## Chlorocebus sabaeus GOLPH3L – Golgi phosphoprotein 3 like [A0A0D9RZN4]

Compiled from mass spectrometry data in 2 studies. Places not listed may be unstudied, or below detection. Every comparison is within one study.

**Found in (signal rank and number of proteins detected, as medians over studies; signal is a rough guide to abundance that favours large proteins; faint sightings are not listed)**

- COS-7 cells	rank 4200 of 7900 (1 study)
- Vero E6 cells	rank 4100 of 6100 (1 study)
- Vero E6 cells (Chlorocebus sabaeus with Severe acute respiratory syndrome coronavirus 2)	rank 4200 of 6100 (1 study)